**Oryza sativa Os07g0191700 protein (Os07g0191700)**

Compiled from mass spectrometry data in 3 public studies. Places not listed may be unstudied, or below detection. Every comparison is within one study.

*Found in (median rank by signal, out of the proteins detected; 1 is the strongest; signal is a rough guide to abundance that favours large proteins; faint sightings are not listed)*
seed — rank 1400 of 6000 (1 study)
leaf — rank 2500 of 7000 (2 studies, 2400 to 2500)
seedling — rank 2900 of 4200 (1 study)

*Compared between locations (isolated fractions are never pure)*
Oryza sativa | seed vs leaf | 2.2× higher (n=3)